**ULBP2 – UL16-binding protein 2 in Homo sapiens**

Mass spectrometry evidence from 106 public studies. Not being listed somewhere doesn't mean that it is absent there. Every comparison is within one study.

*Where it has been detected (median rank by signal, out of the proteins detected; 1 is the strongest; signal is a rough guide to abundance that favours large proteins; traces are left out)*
  LPS141 cells | #1400 of 6600 (1 study)
  Hs 578T cells | #2700 of 5800 (1 study)
  KM12SM cells | #3000 of 6700 (1 study)
  fibroblasts | #3300 of 7600 (1 study)
  N/TERT-1 keratinocytes | #3100 of 6900 (1 study)
  Ishikawa cells | #3200 of 6800 (1 study)
  KM12C cells | #3400 of 6800 (1 study)
  esophagus | #2900 of 4700 (2 studies, 2300 to 3500)
  prostate cancer cells | #3900 of 8400 (2 studies, 2200 to 5700)
  HEK293T cells | #3900 of 8100 (4 studies, 3200 to 4900)
  MCF10A cells | #3500 of 6300 (1 study)
  H460 cells | #3600 of 6500 (1 study)
  KM12 cells | #3300 of 5500 (2 studies, 2600 to 4000)
  cervical squamous cell carcinoma cells | #3600 of 6300 (1 study)
  HFFF2 cells (Homo sapiens with Human betaherpesvirus 5) | #3800 of 6800 (1 study)
  IMR-90 cells | #4500 of 8800 (1 study)
  Flp-In T-REx 293 cells | #4400 of 8300 (1 study)
  T-REx-293 cells | #4600 of 8900 (1 study)
  Huh7 cells | #3900 of 6200 (1 study)
  HEK293 cells | #4500 of 8100 (8 studies, middle half 3400 to 5200)
  LS180 cells | #5200 of 11000 (1 study)
  BT-20 cells | #4500 of 8100 (1 study)
  MDA-MB-231 cells | #4700 of 8500 (6 studies, 3300 to 5400)
  PSN1 cells | #4800 of 8900 (1 study)
  PC-3 cells | #4800 of 9000 (1 study)
  HFFF-TERT fibroblasts (Homo sapiens with Human betaherpesvirus 5) | #4100 of 6200 (1 study)
  U2OS cells | #4400 of 7100 (2 studies, 2300 to 6600)
  MCF7 and T47D cells | #4600 of 7400 (1 study)
  DAOY cells | #4500 of 7000 (1 study)
  NCI-H2030 cells | #4300 of 6200 (1 study)
  ARPE-19 cells | #5000 of 8300 (1 study)
  HCT116 cells | #5000 of 7900 (6 studies, 3100 to 6300)
  Jurkat cells | #5000 of 8000 (2 studies, 4700 to 5300)
  SW620 cells | #4600 of 6500 (1 study)
  LNCaP cells | #5300 of 8800 (1 study)
  HT-1080 cells | #5200 of 8200 (1 study)
  K562 cells | #5100 of 7700 (2 studies, 4800 to 5400)
  head and neck squamous cell carcinoma tumor | #5600 of 9200 (1 study)
  DLD-1 cells | #5800 of 9300 (2 studies, 5700 to 6000)
  blood outgrowth endothelial cells | #5700 of 8300 (1 study)
  MDA-MB-468 cells | #6800 of 11000 (1 study)
  1321N1 cells | #7300 of 11000 (1 study)

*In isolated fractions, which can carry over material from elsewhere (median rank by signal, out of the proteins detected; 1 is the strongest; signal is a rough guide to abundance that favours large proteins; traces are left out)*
  BxPC-3 cells, culture medium | #140 of 2600 (1 study)
  keratinocytes, culture medium | #220 of 1600 (1 study)
  fibroblasts, culture medium | #210 of 1300 (1 study)
  HBEC3-KT cells, culture medium | #130 of 460 (1 study)
  OVCAR-8 cells, cell surface | #270 of 1300 (1 study)
  HCC4006 cells, culture medium | #230 of 850 (1 study)
  N/TERT keratinocytes, cell surface | #490 of 2800 (1 study)
  PANC-1 cells, culture medium | #450 of 2000 (2 studies, 160 to 730)
  bone marrow mesenchymal stromal cells, culture medium | #540 of 1900 (1 study)
  MDA-MB-231 cells, culture medium | #620 of 2500 (2 studies, 400 to 840)
  HEK293 cells, culture medium | #670 of 2500 (1 study)
  HUVEC, culture medium | #830 of 3100 (1 study)
  pancreatic cancer cell lines, culture medium | #1100 of 4100 (1 study)
  lung cancer cell lines, culture medium | #1200 of 4100 (1 study)
  cancer-associated fibroblasts, culture medium | #1200 of 4100 (1 study)

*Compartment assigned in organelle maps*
  endoplasmic reticulum | MRC-5 cells, fibroblasts
  plasma membrane | U2OS cells, U251 cells

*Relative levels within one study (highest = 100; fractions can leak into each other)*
  central nervous system cancer cell lines 100, upper aerodigestive tract cancer cell lines 84, esophagus cancer cell lines 83, urinary tract cancer cells 72, down to autonomic ganglia cancer cell lines 16
  HCC1954 cells 100, HCC70 cells 51, HCC1937 cells 47, HCC1569 cells 36, down to BT-549 cells 17
  HCC1143 cells 100, BT-20 cells 63, MCF7 cells 43, SUM149PT cells 39, down to CAL-51 cells 22
  MDA-MB-231 cells 100, MDA-MB-468 cells 90, HCC1937 cells 87, HCC1599 cells 63, down to BT-549 cells 38
  A3 cells 100, Jurkat cells 96, NALM-16 cells 72, NALM-6 cells 68, down to COG-LL-319h cells 7
  SNU-182 cells 100, SNU-387 cells 19, PH5CH hepatocytes 7
  SNU-182 cells 100, SNU-387 cells 20, PH5CH cells 7, PH5CM-LTb1 cells 3
  NCI-H1975 cells culture medium 100, NCI-H1437 cells culture medium 84, NCI-H23 cells culture medium 22
  fractions of HEK293T cells: REEP5-positive ER membrane vesicles 100, microsomes 58, whole 48
  fractions of MDA-MB-231 cells: motile vesicles 100, blebbisomes 74, large extracellular vesicles 47, small extracellular vesicles 30

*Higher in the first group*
  migrasomes purified from human 786-O renal carcinoma cells | ITM2B knockdown vs control | 1.7× (n=3)
  human A549 lung adenocarcinoma cells | bleomycin (60 ug/mL, 72 h) vs DMSO control | 1.6× (n=5)
  human A673 Ewing sarcoma cells | 3D culture vs 2D adherent culture, control shGFP cells | 1.3× (n=3)
  adrenal gland tissue from children | adrenocortical tumour vs normal adrenal tissue | 3.3× (n=32)
  human Daoy medulloblastoma cells | LIN28B siRNA vs non-targeting control siRNA | 2.2× (n=3)
  patient-derived GNS166 glioma stem cells cultured as adherent neural stem cell cultures | 5 µM FRB44 vs untreated | 2.2× (n=4)
  patient-derived GNS166 glioma stem cells cultured as adherent neural stem cell cultures | 5 µM FRB56 vs untreated | 2.8× (n=4)
  human HCC827 lung adenocarcinoma cells | gefitinib-resistant HCC827/GR vs parental HCC827 | quantified only in GR resistant (n=3)
  human HCT116 colorectal cancer cells | BRG1 knockout after 8 months vs early time point | 1.5× (n=2)
  human HCT116 cells with auxin-inducible degron-tagged UPF1 | auxin-induced UPF1 depletion (24 h) vs DMSO | 1.6× (n=4)
  human HEK293 cells | ATP5F1B knockout vs wild type | 1.8× (n=3)
  human HEK293 cells | SDHA knockout vs control | 2.1× (n=3)
  human HEK293T cells | chronic heat stress 39 °C for 1 day vs 37 °C, Hsp90β knockout | 1.7× (n=3)
  human HEK293T cells | chronic heat stress 39 °C for 4 days vs 37 °C, Hsp90β knockout | 1.6× (n=3)
  human HEK293T cells | abasic-modified miR-34a vs wild-type miR-34a | 1.3× (n=5)
  human HT29 colorectal cancer cells | PHD2 and GSTP1 double knockout vs control | 3× (n=3)
  chronically BRAF-inhibitor adapted human K029A melanoma cells | pitavastatin (24 h) vs DMSO, in LacZ-expressing cells | 1.3× (n=3)
  human LNCaP cells grown in charcoal-stripped serum medium | 10 nM R1881 vs ethanol vehicle | 2× (n=3)
  early-stage non-small cell lung cancer tumours | squamous cell carcinoma vs adenocarcinoma | 2.4× (n=32)
  human MCF7 breast cancer cells | STARD7 shRNA knockdown vs control shRNA | 2.5× (n=3)
  human MDA-MB-231 breast cancer cells | palbociclib (7 days) vs DMSO, in serum-containing medium | 1.3× (n=2)
  human NCI-H2030 lung cancer cells | CDS2 knockout vs control sgRNA | 1.7× (n=4)
  human PaTu-8902 pancreatic cancer cells | 5 uM brequinar (24 h) vs DMSO | 1.6× (n=3)
  human PaTu-8902 pancreatic cancer cells | 500 nM brequinar (7 days) vs DMSO | 2.4× (n=3)
  human PaTu-8902 pancreatic cancer cells | 5 uM brequinar (7 days) vs DMSO | 1.9× (n=3)
  conditioned medium of placenta-derived mesenchymal stromal cells from human donors | IL-1β priming vs unprimed | 2× (n=3)
  human SW1222 colorectal cancer cells | hypoxia vs normoxia, both at pH 6.4 | 2× (n=3)

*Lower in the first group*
  human A549 lung epithelial cells | A. baumannii outer membrane vesicles (100 μg/ml, 3 h) vs PBS | 1.9× (n=5)
  cultured human cells (FamC set) | Torin vs DMSO | 1.4× (n=4)
  cultured human cells (FamB set) | Torin plus ATR inhibitor vs Torin alone | 1.3× (n=4)
  human HEK293T cells | miR-34a vs negative control siRNA | 1.9× (n=5)
  human HEK293T cells | abasic-modified miR-34a vs negative control siRNA | 1.5× (n=5)
  human HMC3 microglial cells | Torin2 (24 h) vs DMSO | 2× (n=3)
  proliferative early-passage human IMR90 lung fibroblasts | DMAG-17 (3 days) vs untreated | 1.6× (n=3)
  human NCI-H1944 lung adenocarcinoma cells | IFN-γ (24 h) vs no IFN-γ, both with negative control siRNA | 1.3× (n=3)
  human NCI-H1944 lung adenocarcinoma cells | IFN-γ (48 h) vs no IFN-γ, both with negative control siRNA | 1.5× (n=3)
  human NCI-H1944 lung adenocarcinoma cells | IFN-γ (24 h) vs no IFN-γ, both with PTP4A1 siRNA | 1.7× (n=3)
  human NCI-H1944 lung adenocarcinoma cells | IFN-γ (48 h) vs no IFN-γ, both with PTP4A1 siRNA | 2× (n=3)
  conditioned medium of human pancreatic stellate cells | crenolanib vs PDGFB | 2.1× (n=3)
  human SH-SY5Y neuroblastoma cells | differentiation for 10 days vs undifferentiated, wild type | quantified only in WT undifferentiated (n=3)

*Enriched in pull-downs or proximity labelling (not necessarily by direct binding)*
  streptavidin pull-downs of surface proximity-biotinylated proteins from human BLM melanoma cells | anti-PD-L1 proximity biotinylation pull-down vs IgG1 isotype control | 6.2× (n=3)
  streptavidin pull-downs of newly synthesized extracellular matrix proteins from human NCI-H358 lung carcinoma cells grown in decellularized rat lung scaffolds | Ac4GalNAz-labelled pull-down vs vehicle (DMSO) pull-down | quantified only in scaffold Ac4GalNAz (n=3)

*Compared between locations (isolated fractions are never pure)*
  Homo sapiens HEK293F cells | nuclear fraction vs cytoplasmic fraction | quantified only in nucleus input (n=4)
  extracellular vesicles from human MDA-MB-231 breast cancer cells | MoVes vs small EVs | 3.4× higher (n=3)